Danio rerio sms (Spermine synthase)

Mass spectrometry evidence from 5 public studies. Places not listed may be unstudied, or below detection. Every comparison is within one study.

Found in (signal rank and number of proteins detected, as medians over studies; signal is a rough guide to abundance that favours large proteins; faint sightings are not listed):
- sperm | no. 1200 of 4700 (1 study)
- atrium | no. 2000 of 5300 (1 study)
- ventricle | no. 2000 of 5000 (1 study)
- larva | no. 2600 of 6000 (1 study)
- larval trunk | no. 2800 of 6800 (1 study)
- PAC2 cells | no. 3600 of 6400 (1 study)

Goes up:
- day 28 (late stationary phase) vs day 4 (early exponential phase), in zebrafish PAC2 embryonic cell line cultured cells: 1.5-fold (n=3)